## HTT – Huntingtin, Sus scrofa [F1S8N5]

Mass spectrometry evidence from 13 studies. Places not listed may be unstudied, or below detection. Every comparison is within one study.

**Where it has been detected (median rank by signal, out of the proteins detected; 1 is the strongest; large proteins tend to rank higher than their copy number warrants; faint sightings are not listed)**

  caudate nucleus  rank 1000 of 5100 (1 study)
  cerebral cortex  rank 980 of 4600 (1 study)
  lung  rank 1200 of 6100 (1 study)
  heart left ventricle  rank 1400 of 3500 (1 study)
  endometrium  rank 2100 of 5100 (1 study)
  pancreas  rank 2900 of 6500 (2 studies, 2200 to 3600)
  pancreatic ductal organoids  rank 3400 of 8300 (1 study)
  kidney  rank 2200 of 3300 (1 study)
  anterior pituitary cells  rank 3300 of 6400 (1 study)
  granulosa cells  rank 2700 of 4300 (1 study)
  left ventricle  rank 3400 of 5000 (1 study)
  pituitary gland  rank 3900 of 6400 (1 study)
  right ventricle  rank 3500 of 5000 (1 study)
  liver  rank 3700 of 5600 (1 study)